## Homo sapiens ETFBKMT (Electron transfer flavoprotein beta subunit lysine methyltransferase)

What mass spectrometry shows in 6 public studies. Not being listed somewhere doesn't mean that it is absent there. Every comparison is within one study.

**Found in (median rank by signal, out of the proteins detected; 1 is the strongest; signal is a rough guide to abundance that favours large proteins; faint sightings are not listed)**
decidua: no. 470 of 1900 (1 study)
chorionic villi: no. 830 of 1500 (1 study)
urinary bladder: no. 890 of 1600 (1 study)

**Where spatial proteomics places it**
nucleus (UniProt gives cytoplasm and mitochondrion): NCI-H2009 cells
mitochondrion: NCI-H727 cells

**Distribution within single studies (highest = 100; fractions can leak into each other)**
MN-60 cells 100, MHH-CALL-4 cells 65, TMD5 cells 53, COG-LL-394h cells 51, down to PEER cells 27

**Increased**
influenza A virus infection (18 h) vs mock, in human A549 cells: 3.5x (n=3)
IFN-γ (48 h) vs no IFN-γ, both with PTP4A1 siRNA, in human NCI-H1944 lung adenocarcinoma cells: 1.4x (n=3)
stage T1 grade 2-3 vs stage Ta grade 1 tumours, in urothelial bladder cancer tissue from patients: 2.8x (n=6)
stage T2-T3 grade 3 vs stage Ta grade 1 tumours, in urothelial bladder cancer tissue from patients: 3.6x (n=6)